**MED17 Mediator of RNA polymerase II transcription subunit 17, Chlorocebus sabaeus [A0A0D9S185]**

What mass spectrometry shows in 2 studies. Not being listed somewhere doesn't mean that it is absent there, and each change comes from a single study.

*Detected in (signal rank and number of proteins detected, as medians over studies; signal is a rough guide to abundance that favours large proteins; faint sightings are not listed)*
* COS-7 cells — rank 3600 of 7900 (1 study)
* Vero E6 cells — rank 3700 of 6100 (1 study)
* Vero E6 cells (Chlorocebus sabaeus with Severe acute respiratory syndrome coronavirus 2) — rank 4000 of 6100 (1 study)